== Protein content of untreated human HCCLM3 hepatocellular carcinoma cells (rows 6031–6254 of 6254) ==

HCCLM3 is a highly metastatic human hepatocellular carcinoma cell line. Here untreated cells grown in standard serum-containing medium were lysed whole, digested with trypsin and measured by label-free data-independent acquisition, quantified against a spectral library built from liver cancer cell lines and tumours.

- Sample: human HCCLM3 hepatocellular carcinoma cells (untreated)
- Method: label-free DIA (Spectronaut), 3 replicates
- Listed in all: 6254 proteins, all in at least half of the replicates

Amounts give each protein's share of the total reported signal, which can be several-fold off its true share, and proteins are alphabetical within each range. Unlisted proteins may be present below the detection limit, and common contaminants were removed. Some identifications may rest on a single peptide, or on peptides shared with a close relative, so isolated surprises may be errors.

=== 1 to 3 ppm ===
{"gene": "ABHD15", "protein id": "Q6UXT9", "protein name": "Protein ABHD15"}
{"gene": "AK4", "protein id": "P27144", "protein name": "Adenylate kinase 4, mitochondrial"}
{"gene": "AKR1C4", "protein id": "P17516", "protein name": "Aldo-keto reductase family 1 member C4"}
{"gene": "AMIGO2", "protein id": "Q86SJ2", "protein name": "Amphoterin-induced protein 2"}
{"gene": "ANKRD40", "protein id": "Q6AI12", "protein name": "Ankyrin repeat domain-containing protein 40"}
{"gene": "ANKRD44", "protein id": "Q8N8A2", "protein name": "Serine/threonine-protein phosphatase 6 regulatory ankyrin repeat subunit B"}
{"gene": "ANKRD52", "protein id": "Q8NB46", "protein name": "Serine/threonine-protein phosphatase 6 regulatory ankyrin repeat subunit C"}
{"gene": "AP4B1", "protein id": "Q9Y6B7", "protein name": "AP-4 complex subunit beta-1"}
{"gene": "AP5Z1", "protein id": "O43299", "protein name": "AP-5 complex subunit zeta-1"}
{"gene": "APAF1", "protein id": "O14727", "protein name": "Apoptotic protease-activating factor 1"}
{"gene": "APBB2", "protein id": "Q92870", "protein name": "Amyloid beta precursor protein binding family B member 2"}
{"gene": "ARHGAP21", "protein id": "Q5T5U3", "protein name": "Rho GTPase-activating protein 21"}
{"gene": "ARHGEF3", "protein id": "Q9NR81", "protein name": "Rho guanine nucleotide exchange factor 3"}
{"gene": "ARRB2", "protein id": "P32121", "protein name": "Beta-arrestin-2"}
{"gene": "ARSB", "protein id": "P15848", "protein name": "Arylsulfatase B"}
{"gene": "ATG14", "protein id": "Q6ZNE5", "protein name": "Beclin 1-associated autophagy-related key regulator"}
{"gene": "ATP1A2", "protein id": "P50993", "protein name": "Sodium/potassium-transporting ATPase subunit alpha-2"}
{"gene": "AVEN", "protein id": "Q9NQS1", "protein name": "Cell death regulator Aven"}
{"gene": "B4GALT3", "protein id": "O60512", "protein name": "Beta-1,4-galactosyltransferase 3"}
{"gene": "BACH1", "protein id": "O14867", "protein name": "Transcription regulator protein BACH1"}
{"gene": "BAP1", "protein id": "Q92560", "protein name": "Ubiquitin carboxyl-terminal hydrolase BAP1"}
{"gene": "BCAS3", "protein id": "Q9H6U6", "protein name": "BCAS3 microtubule associated cell migration factor"}
{"gene": "BLOC1S5", "protein id": "Q8TDH9", "protein name": "Biogenesis of lysosome-related organelles complex 1 subunit 5"}
{"gene": "C1R", "protein id": "P00736", "protein name": "Complement C1r subcomponent"}
{"gene": "CARD6", "protein id": "Q9BX69", "protein name": "Caspase recruitment domain-containing protein 6"}
{"gene": "CASC3", "protein id": "O15234", "protein name": "Protein CASC3"}
{"gene": "CCDC124", "protein id": "Q96CT7", "protein name": "Coiled-coil domain-containing protein 124"}
{"gene": "CCDC186", "protein id": "Q7Z3E2", "protein name": "Coiled-coil domain-containing protein 186"}
{"gene": "CCDC82", "protein id": "Q8N4S0", "protein name": "Coiled-coil domain-containing protein 82"}
{"gene": "CD68", "protein id": "P34810", "protein name": "Macrosialin"}
{"gene": "CDA", "protein id": "P32320", "protein name": "Cytidine deaminase"}
{"gene": "CDKN2A/CDKN2B", "protein id": "P42771", "protein name": "Cyclin-dependent kinase inhibitor 2A"}
{"gene": "CEP76", "protein id": "Q8TAP6", "protein name": "Centrosomal protein of 76 kDa"}
{"gene": "CIC", "protein id": "Q96RK0", "protein name": "Protein capicua homolog"}
{"gene": "CLDND1", "protein id": "Q9NY35", "protein name": "Claudin domain-containing protein 1"}
{"gene": "CORO1A", "protein id": "P31146", "protein name": "Coronin-1A"}
{"gene": "CRIM1", "protein id": "Q9NZV1", "protein name": "Cysteine-rich motor neuron 1 protein"}
{"gene": "CRIP1", "protein id": "P50238", "protein name": "Cysteine-rich protein 1"}
{"gene": "CTIF", "protein id": "O43310", "protein name": "CBP80/20-dependent translation initiation factor"}
{"gene": "CTNNAL1", "protein id": "Q9UBT7", "protein name": "Alpha-catulin"}
{"gene": "CYP4F12", "protein id": "Q9HCS2", "protein name": "Cytochrome P450 4F12"}
{"gene": "DEF6", "protein id": "Q9H4E7", "protein name": "Differentially expressed in FDCP 6 homolog"}
{"gene": "DNAJC12", "protein id": "Q9UKB3", "protein name": "DnaJ homolog subfamily C member 12"}
{"gene": "DPAGT1", "protein id": "Q9H3H5", "protein name": "UDP-N-acetylglucosamine--dolichyl-phosphate N-acetylglucosaminephosphotransferase"}
{"gene": "DYNC2LI1", "protein id": "Q8TCX1", "protein name": "Cytoplasmic dynein 2 light intermediate chain 1"}
{"gene": "EDEM2", "protein id": "Q9BV94", "protein name": "ER degradation-enhancing alpha-mannosidase-like protein 2"}
{"gene": "EIF1B", "protein id": "O60739", "protein name": "Eukaryotic translation initiation factor 1b"}
{"gene": "ELF1", "protein id": "P32519", "protein name": "ETS-related transcription factor Elf-1"}
{"gene": "ENC1", "protein id": "O14682", "protein name": "Ectoderm-neural cortex protein 1"}
{"gene": "ESPL1", "protein id": "Q14674", "protein name": "Separin"}
{"gene": "EVA1B", "protein id": "Q9NVM1", "protein name": "Protein eva-1 homolog B"}
{"gene": "EYA3", "protein id": "Q99504", "protein name": "Protein phosphatase EYA3"}
{"gene": "F2R", "protein id": "P25116", "protein name": "Proteinase-activated receptor 1"}
{"gene": "FAM193A", "protein id": "P78312", "protein name": "Protein FAM193A"}
{"gene": "FAM210A", "protein id": "Q96ND0", "protein name": "Protein FAM210A"}
{"gene": "FHIP1B", "protein id": "Q8N612", "protein name": "FHF complex subunit HOOK-interacting protein 1B"}
{"gene": "FOXK2", "protein id": "Q01167", "protein name": "Forkhead box protein K2"}
{"gene": "FTH1", "protein id": "P02794", "protein name": "Ferritin heavy chain"}
{"gene": "FUNDC2", "protein id": "Q9BWH2", "protein name": "FUN14 domain-containing protein 2"}
{"gene": "GDPGP1", "protein id": "Q6ZNW5", "protein name": "GDP-D-glucose phosphorylase 1"}
{"gene": "GMIP", "protein id": "Q9P107", "protein name": "GEM-interacting protein"}
{"gene": "GNPTAB", "protein id": "Q3T906", "protein name": "N-acetylglucosamine-1-phosphotransferase subunits alpha/beta"}
{"gene": "GPR108", "protein id": "Q9NPR9", "protein name": "Protein GPR108"}
{"gene": "GPR180", "protein id": "Q86V85", "protein name": "Integral membrane protein GPR180"}
{"gene": "GSKIP", "protein id": "Q9P0R6", "protein name": "GSK3B-interacting protein"}
{"gene": "GTF2A2", "protein id": "P52657", "protein name": "Transcription initiation factor IIA subunit 2"}
{"gene": "HFE", "protein id": "Q30201", "protein name": "Hereditary hemochromatosis protein"}
{"gene": "HLA-E", "protein id": "P13747", "protein name": "HLA class I histocompatibility antigen, alpha chain E"}
{"gene": "ID1", "protein id": "P41134", "protein name": "DNA-binding protein inhibitor ID-1"}
{"gene": "IFT46", "protein id": "Q9NQC8", "protein name": "Intraflagellar transport protein 46 homolog"}
{"gene": "IGSF8", "protein id": "Q969P0", "protein name": "Immunoglobulin superfamily member 8"}
{"gene": "INTS12", "protein id": "Q96CB8", "protein name": "Integrator complex subunit 12"}
{"gene": "ITSN2", "protein id": "Q9NZM3", "protein name": "Intersectin-2"}
{"gene": "JUN", "protein id": "P05412", "protein name": "Transcription factor Jun"}
{"gene": "KANSL3", "protein id": "Q9P2N6", "protein name": "KAT8 regulatory NSL complex subunit 3"}
{"gene": "KDM8", "protein id": "Q8N371", "protein name": "Bifunctional peptidase and arginyl-hydroxylase JMJD5"}
{"gene": "KLHDC4", "protein id": "Q8TBB5", "protein name": "Kelch domain-containing protein 4"}
{"gene": "KMT2B", "protein id": "Q9UMN6", "protein name": "Histone-lysine N-methyltransferase 2B"}
{"gene": "KMT2D", "protein id": "O14686", "protein name": "Histone-lysine N-methyltransferase 2D"}
{"gene": "LGALS8", "protein id": "O00214", "protein name": "Galectin-8"}
{"gene": "LIMK2", "protein id": "P53671", "protein name": "LIM domain kinase 2"}
{"gene": "LIN7A", "protein id": "O14910", "protein name": "Protein lin-7 homolog A"}
{"gene": "LRIF1", "protein id": "Q5T3J3", "protein name": "Ligand-dependent nuclear receptor-interacting factor 1"}
{"gene": "LRIG3", "protein id": "Q6UXM1", "protein name": "Leucine-rich repeats and immunoglobulin-like domains protein 3"}
{"gene": "LTO1", "protein id": "Q8WV07", "protein name": "Protein LTO1 homolog"}
{"gene": "MAEA", "protein id": "Q7L5Y9", "protein name": "E3 ubiquitin-protein transferase MAEA"}
{"gene": "MAGI1", "protein id": "Q96QZ7", "protein name": "Membrane-associated guanylate kinase, WW and PDZ domain-containing protein 1"}
{"gene": "MAN2C1", "protein id": "Q9NTJ4", "protein name": "Alpha-mannosidase 2C1"}
{"gene": "MAP1LC3B2/MAP1LC3B", "protein id": "A6NCE7", "protein name": "Microtubule-associated protein 1 light chain 3 beta 2"}
{"gene": "MAP4K5", "protein id": "Q9Y4K4", "protein name": "Mitogen-activated protein kinase kinase kinase kinase 5"}
{"gene": "MAPKAPK2", "protein id": "P49137", "protein name": "MAP kinase-activated protein kinase 2"}
{"gene": "MBD1", "protein id": "Q9UIS9", "protein name": "Methyl-CpG-binding domain protein 1"}
{"gene": "MCL1", "protein id": "Q07820", "protein name": "Induced myeloid leukemia cell differentiation protein Mcl-1"}
{"gene": "MEST", "protein id": "Q5EB52", "protein name": "Mesoderm-specific transcript homolog protein"}
{"gene": "MGAT4B", "protein id": "Q9UQ53", "protein name": "Alpha-1,3-mannosyl-glycoprotein 4-beta-N-acetylglucosaminyltransferase B"}
{"gene": "MIF4GD", "protein id": "A9UHW6", "protein name": "MIF4G domain-containing protein"}
{"gene": "MTMR12", "protein id": "Q9C0I1", "protein name": "Myotubularin-related protein 12"}
{"gene": "MTRR", "protein id": "Q9UBK8", "protein name": "Methionine synthase reductase"}
{"gene": "MTSS2", "protein id": "Q765P7", "protein name": "Protein MTSS 2"}
{"gene": "MTUS1", "protein id": "Q9ULD2", "protein name": "Microtubule-associated tumor suppressor 1"}
{"gene": "MZT2B/MZT2A", "protein id": "Q6NZ67", "protein name": "Mitotic-spindle organizing protein 2B"}
{"gene": "N4BP1", "protein id": "O75113", "protein name": "NEDD4-binding protein 1"}
{"gene": "NAT1", "protein id": "P18440", "protein name": "Arylamine N-acetyltransferase 1"}
{"gene": "NAV2", "protein id": "Q8IVL1", "protein name": "Neuron navigator 2"}
{"gene": "NME4", "protein id": "O00746", "protein name": "Nucleoside diphosphate kinase, mitochondrial"}
{"gene": "NRBP2", "protein id": "Q9NSY0", "protein name": "Nuclear receptor-binding protein 2"}
{"gene": "NT5C3B", "protein id": "Q969T7", "protein name": "7-methylguanosine phosphate-specific 5'-nucleotidase"}
{"gene": "NUDT14", "protein id": "O95848", "protein name": "Uridine diphosphate glucose pyrophosphatase NUDT14"}
{"gene": "NUDT18", "protein id": "Q6ZVK8", "protein name": "8-oxo-dGDP phosphatase NUDT18"}
{"gene": "OCC1", "protein id": "Q8TAD7", "protein name": "Overexpressed in colon carcinoma 1 protein"}
{"gene": "OSCP1", "protein id": "Q8WVF1", "protein name": "Protein OSCP1"}
{"gene": "OSMR", "protein id": "Q99650", "protein name": "Oncostatin-M-specific receptor subunit beta"}
{"gene": "PARP10", "protein id": "Q53GL7", "protein name": "Protein mono-ADP-ribosyltransferase PARP10"}
{"gene": "PARP12", "protein id": "Q9H0J9", "protein name": "Protein mono-ADP-ribosyltransferase PARP12"}
{"gene": "PCF11", "protein id": "O94913", "protein name": "Pre-mRNA cleavage complex 2 protein Pcf11"}
{"gene": "PCNP", "protein id": "Q8WW12", "protein name": "PEST proteolytic signal-containing nuclear protein"}
{"gene": "PDLIM3", "protein id": "Q53GG5", "protein name": "PDZ and LIM domain protein 3"}
{"gene": "PEDS1", "protein id": "A5PLL7", "protein name": "Plasmanylethanolamine desaturase 1"}
{"gene": "PHF12", "protein id": "Q96QT6", "protein name": "PHD finger protein 12"}
{"gene": "PLCL2", "protein id": "Q9UPR0", "protein name": "Inactive phospholipase C-like protein 2"}
{"gene": "PLD2", "protein id": "O14939", "protein name": "Phospholipase D2"}
{"gene": "PMS1", "protein id": "P54277", "protein name": "PMS1 protein homolog 1"}
{"gene": "POP4", "protein id": "O95707", "protein name": "Ribonuclease P protein subunit p29"}
{"gene": "PPCDC", "protein id": "Q96CD2", "protein name": "Phosphopantothenoylcysteine decarboxylase"}
{"gene": "PSMC3IP", "protein id": "Q9P2W1", "protein name": "Homologous-pairing protein 2 homolog"}
{"gene": "PTAR1", "protein id": "Q7Z6K3", "protein name": "Protein prenyltransferase alpha subunit repeat-containing protein 1"}
{"gene": "QSER1", "protein id": "Q2KHR3", "protein name": "Glutamine and serine-rich protein 1"}
{"gene": "RAB3IP", "protein id": "Q96QF0", "protein name": "Rab-3A-interacting protein"}
{"gene": "RASA2", "protein id": "Q15283", "protein name": "Ras GTPase-activating protein 2"}
{"gene": "RASSF7", "protein id": "Q02833", "protein name": "Ras association domain-containing protein 7"}
{"gene": "RCCD1", "protein id": "A6NED2", "protein name": "RCC1 domain-containing protein 1"}
{"gene": "RFK", "protein id": "Q969G6", "protein name": "Riboflavin kinase"}
{"gene": "RGS3", "protein id": "P49796", "protein name": "Regulator of G-protein signaling 3"}
{"gene": "RIN3", "protein id": "Q8TB24", "protein name": "Ras and Rab interactor 3"}
{"gene": "RIOK3", "protein id": "O14730", "protein name": "Serine/threonine-protein kinase RIO3"}
{"gene": "RIPK4", "protein id": "P57078", "protein name": "Receptor-interacting serine/threonine-protein kinase 4"}
{"gene": "RNF113A", "protein id": "O15541", "protein name": "E3 ubiquitin-protein ligase RNF113A"}
{"gene": "RSBN1", "protein id": "Q5VWQ0", "protein name": "Lysine-specific demethylase 9"}
{"gene": "RUFY3", "protein id": "Q7L099", "protein name": "Protein RUFY3"}
{"gene": "SAMD9L", "protein id": "Q8IVG5", "protein name": "Sterile alpha motif domain-containing protein 9-like"}
{"gene": "SCYL3", "protein id": "Q8IZE3", "protein name": "Protein-associating with the carboxyl-terminal domain of ezrin"}
{"gene": "SEPHS2", "protein id": "Q99611", "protein name": "Selenide, water dikinase 2"}
{"gene": "SKA1", "protein id": "Q96BD8", "protein name": "SKA complex subunit 1"}
{"gene": "SLC35D1", "protein id": "Q9NTN3", "protein name": "Nucleotide sugar transporter SLC35D1"}
{"gene": "SMYD2", "protein id": "Q9NRG4", "protein name": "N-lysine methyltransferase SMYD2"}
{"gene": "SMYD4", "protein id": "Q8IYR2", "protein name": "Protein-lysine N-methyltransferase SMYD4"}
{"gene": "SNUPN", "protein id": "O95149", "protein name": "Snurportin-1"}
{"gene": "SNX21", "protein id": "Q969T3", "protein name": "Sorting nexin-21"}
{"gene": "SNX30", "protein id": "Q5VWJ9", "protein name": "Sorting nexin-30"}
{"gene": "SOS2", "protein id": "Q07890", "protein name": "Son of sevenless homolog 2"}
{"gene": "SP3", "protein id": "Q02447", "protein name": "Transcription factor Sp3"}
{"gene": "STK11IP", "protein id": "Q8N1F8", "protein name": "Serine/threonine-protein kinase 11-interacting protein"}
{"gene": "SUGP1", "protein id": "Q8IWZ8", "protein name": "SURP and G-patch domain-containing protein 1"}
{"gene": "TAF1", "protein id": "P21675", "protein name": "Transcription initiation factor TFIID subunit 1"}
{"gene": "TAF8", "protein id": "Q7Z7C8", "protein name": "Transcription initiation factor TFIID subunit 8"}
{"gene": "TBC1D1", "protein id": "Q86TI0", "protein name": "TBC1 domain family member 1"}
{"gene": "TCF12", "protein id": "Q99081", "protein name": "Transcription factor 12"}
{"gene": "TEX2", "protein id": "Q8IWB9", "protein name": "Testis-expressed protein 2"}
{"gene": "TFPT", "protein id": "P0C1Z6", "protein name": "TCF3 fusion partner"}
{"gene": "TM2D3", "protein id": "Q9BRN9", "protein name": "TM2 domain-containing protein 3"}
{"gene": "TMEM39A", "protein id": "Q9NV64", "protein name": "Transmembrane protein 39A"}
{"gene": "TMEM39B", "protein id": "Q9GZU3", "protein name": "Transmembrane protein 39B"}
{"gene": "TMEM62", "protein id": "Q0P6H9", "protein name": "Transmembrane protein 62"}
{"gene": "TMEM63B", "protein id": "Q5T3F8", "protein name": "Mechanosensitive cation channel TMEM63B"}
{"gene": "TNC", "protein id": "P24821", "protein name": "Tenascin"}
{"gene": "TNFAIP8", "protein id": "O95379", "protein name": "Tumor necrosis factor alpha-induced protein 8"}
{"gene": "TNFRSF10A", "protein id": "O00220", "protein name": "Tumor necrosis factor receptor superfamily member 10A"}
{"gene": "TNFRSF21", "protein id": "O75509", "protein name": "Tumor necrosis factor receptor superfamily member 21"}
{"gene": "TRAF3", "protein id": "Q13114", "protein name": "TNF receptor-associated factor 3"}
{"gene": "TRIR", "protein id": "Q9BQ61", "protein name": "Telomerase RNA component interacting RNase"}
{"gene": "TTC12", "protein id": "Q9H892", "protein name": "Tetratricopeptide repeat protein 12"}
{"gene": "TTC33", "protein id": "Q6PID6", "protein name": "Tetratricopeptide repeat protein 33"}
{"gene": "USP35", "protein id": "Q9P2H5", "protein name": "Ubiquitin carboxyl-terminal hydrolase 35"}
{"gene": "VPS72", "protein id": "Q15906", "protein name": "Vacuolar protein sorting-associated protein 72 homolog"}
{"gene": "WDR59", "protein id": "Q6PJI9", "protein name": "GATOR2 complex protein WDR59"}
{"gene": "WIPI1", "protein id": "Q5MNZ9", "protein name": "WD repeat domain phosphoinositide-interacting protein 1"}
{"gene": "WIZ", "protein id": "O95785", "protein name": "Protein Wiz"}
{"gene": "YJU2", "protein id": "Q9BW85", "protein name": "Splicing factor YJU2"}
{"gene": "ZBTB1", "protein id": "Q9Y2K1", "protein name": "Zinc finger and BTB domain-containing protein 1"}
{"gene": "ZBTB20", "protein id": "Q9HC78", "protein name": "Zinc finger and BTB domain-containing protein 20"}
{"gene": "ZFP36L1", "protein id": "Q07352", "protein name": "mRNA decay activator protein ZFP36L1"}
{"gene": "ZFP91", "protein id": "Q96JP5", "protein name": "E3 ubiquitin-protein ligase ZFP91"}
{"gene": "ZFYVE1", "protein id": "Q9HBF4", "protein name": "Zinc finger FYVE domain-containing protein 1"}
{"gene": "ZMYM1", "protein id": "Q5SVZ6", "protein name": "Zinc finger MYM-type protein 1"}
{"gene": "ZNF143", "protein id": "P52747", "protein name": "Zinc finger protein 143"}
{"gene": "ZNF22", "protein id": "P17026", "protein name": "Zinc finger protein 22"}
{"gene": "ZNF574", "protein id": "Q6ZN55", "protein name": "Zinc finger protein 574"}
{"gene": "ZNF800", "protein id": "Q2TB10", "protein name": "Zinc finger protein 800"}
{"gene": "ZWINT", "protein id": "O95229", "protein name": "Outer kinetochore KNL1 complex subunit ZWINT"}

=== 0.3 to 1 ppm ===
{"gene name": "ABAT", "accession": "P80404", "protein name": "4-aminobutyrate aminotransferase, mitochondrial"}
{"gene name": "ARHGEF39", "accession": "Q8N4T4", "protein name": "Rho guanine nucleotide exchange factor 39"}
{"gene name": "BCL7A", "accession": "Q4VC05", "protein name": "B-cell CLL/lymphoma 7 protein family member A"}
{"gene name": "BPGM", "accession": "P07738", "protein name": "Bisphosphoglycerate mutase"}
{"gene name": "C4orf33", "accession": "Q8N1A6", "protein name": "UPF0462 protein C4orf33"}
{"gene name": "CCDC9B", "accession": "Q6ZUT6", "protein name": "Coiled-coil domain-containing protein 9B"}
{"gene name": "CDT1", "accession": "Q9H211", "protein name": "DNA replication factor Cdt1"}
{"gene name": "EDRF1", "accession": "Q3B7T1", "protein name": "Erythroid differentiation-related factor 1"}
{"gene name": "ERCC8", "accession": "Q13216", "protein name": "DNA excision repair protein ERCC-8"}
{"gene name": "FBXO17", "accession": "Q96EF6", "protein name": "F-box only protein 17"}
{"gene name": "FUOM", "accession": "A2VDF0", "protein name": "Fucose mutarotase"}
{"gene name": "HACD1", "accession": "B0YJ81", "protein name": "Very-long-chain (3R)-3-hydroxyacyl-CoA dehydratase 1"}
{"gene name": "HEXD", "accession": "Q8WVB3", "protein name": "Hexosaminidase D"}
{"gene name": "IFI30", "accession": "P13284", "protein name": "Gamma-interferon-inducible lysosomal thiol reductase"}
{"gene name": "IL4I1", "accession": "Q96RQ9", "protein name": "L-amino-acid oxidase"}
{"gene name": "ITPKC", "accession": "Q96DU7", "protein name": "Inositol-trisphosphate 3-kinase C"}
{"gene name": "LTBP3", "accession": "Q9NS15", "protein name": "Latent-transforming growth factor beta-binding protein 3"}
{"gene name": "METTL17", "accession": "Q9H7H0", "protein name": "Ribosome assembly protein METTL17, mitochondrial"}
{"gene name": "MNT", "accession": "Q99583", "protein name": "Max-binding protein MNT"}
{"gene name": "PJA2", "accession": "O43164", "protein name": "E3 ubiquitin-protein ligase Praja-2"}
{"gene name": "RASA3", "accession": "Q14644", "protein name": "Ras GTPase-activating protein 3"}
{"gene name": "RBMX", "accession": "P38159", "protein name": "RNA-binding motif protein, X chromosome"}
{"gene name": "RHOQ", "accession": "P17081", "protein name": "Rho-related GTP-binding protein RhoQ"}
{"gene name": "RPL36A/RPL36AL", "accession": "P83881", "protein name": "Large ribosomal subunit protein eL42"}
{"gene name": "SMC6", "accession": "Q96SB8", "protein name": "Structural maintenance of chromosomes protein 6"}
{"gene name": "SNRNP35", "accession": "Q16560", "protein name": "U11/U12 small nuclear ribonucleoprotein 35 kDa protein"}
{"gene name": "TUT4", "accession": "Q5TAX3", "protein name": "Terminal uridylyltransferase 4"}
{"gene name": "UCK1", "accession": "Q9HA47", "protein name": "Uridine-cytidine kinase 1"}
{"gene name": "ZFP36L2", "accession": "P47974", "protein name": "mRNA decay activator protein ZFP36L2"}
{"gene name": "ZNF185", "accession": "O15231", "protein name": "Zinc finger protein 185"}

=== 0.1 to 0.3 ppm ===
{"gene": "CYLD", "protein id": "Q9NQC7", "protein name": "Ubiquitin carboxyl-terminal hydrolase CYLD"}
{"gene": "MAFF", "protein id": "Q9ULX9", "protein name": "Transcription factor MafF"}
{"gene": "MAP3K4", "protein id": "Q9Y6R4", "protein name": "Mitogen-activated protein kinase kinase kinase 4"}
{"gene": "ZFYVE19", "protein id": "Q96K21", "protein name": "Abscission/NoCut checkpoint regulator"}

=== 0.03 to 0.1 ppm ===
{"gene": "COL17A1", "accession": "Q9UMD9", "description": "Collagen alpha-1(XVII) chain"}